**F15G9.1, Uncharacterized protein F15G9.1 in Caenorhabditis elegans**

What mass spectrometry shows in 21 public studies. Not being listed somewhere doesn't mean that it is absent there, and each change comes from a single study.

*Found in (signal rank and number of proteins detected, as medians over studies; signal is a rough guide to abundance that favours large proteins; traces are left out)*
  young adult	no. 670 of 5400 (1 study)
  whole animal	no. 1000 of 4700 (4 studies, 740 to 1300)
  whole organism	no. 960 of 3800 (7 studies, 370 to 2400)
  whole body	no. 1400 of 5100 (7 studies, 860 to 3600)
  gravid adult	no. 1300 of 3400 (1 study)
  adult worm	no. 1100 of 2100 (1 study)
  L4 larva	no. 3300 of 6000 (1 study)

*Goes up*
  whole L1 larvae of Caenorhabditis elegans (wild type N2); UV-B (60 mJ/cm2, 6 h) vs mock treatment: 1.9x (n=5)
  whole L1 larvae of Caenorhabditis elegans lin-52(n771) mutants; UV-B (60 mJ/cm2, 6 h) vs mock treatment: 1.9x (n=5)
  whole adult C. elegans worms; day 5 vs day 1 of adulthood, wild type: 2.1x (n=4)
  whole adult C. elegans worms; daf-2(e1370) vs wild type, both at day 15 of adulthood: 1.9x (n=4)